# 1-Amino-2-propanol

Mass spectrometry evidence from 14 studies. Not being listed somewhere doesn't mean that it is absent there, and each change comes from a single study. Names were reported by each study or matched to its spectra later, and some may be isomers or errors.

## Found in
  feces (Mus musculus); 2 studies
  cecal contents (Mus musculus); 2 studies
  latex (Hevea brasiliensis); 1 study
  IMR-90 cells (Homo sapiens); 1 study
  pupa (Megachile rotundata); 1 study
  feces (Mus musculus with Bacteroides acidifaciens); 1 study
  feces (Mus musculus with Clostridia); 1 study
  feces (Mus musculus with Escherichia coli); 1 study
  cecum (Mus musculus); 1 study
  cecum (Mus musculus with microbial community); 1 study
  embryonic liver (Mus musculus); 1 study
  embryonic cerebrospinal fluid (Mus musculus); 1 study
  blood serum (Mus musculus); 1 study
  cultured cells (Porphyromonas gingivalis); 1 study
  gut (microbial community with Mus musculus); 1 study
  small intestine contents (microbial community with Mus musculus); 1 study
  cecal contents (microbial community with Mus musculus); 1 study
  feces (microbial community with Mus musculus); 1 study
  feces (microbial community with Homo sapiens); 1 study

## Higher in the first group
  DSS colitis (1.5% DSS for 5 days) vs control, in cecal contents of C57BL/6 mice: 5.1× (n=5)
  fiber-rich vs fiber-free diet, both colonized with 14SM, in cecal contents of BALB/c mice colonized with a 14-member synthetic human gut microbiota: 2.2× (n=4)
  14SM colonization vs germ-free, both on fiber-rich diet, in cecal contents of BALB/c mice colonized with a 14-member synthetic human gut microbiota vs cecal contents of germ-free BALB/c mice: 58× (n=4)
  Escherichia coli colonization vs germ-free, in feces of germ-free C57BL/6 mice: 3.6× (n=3)

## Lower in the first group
  streptomycin treatment vs untreated, in cecal contents of adult C57BL/6 mice: 29× (n=4)
  streptomycin treatment vs untreated, in lower small intestine contents of adult C57BL/6 mice: quantified only in SI control (n=4)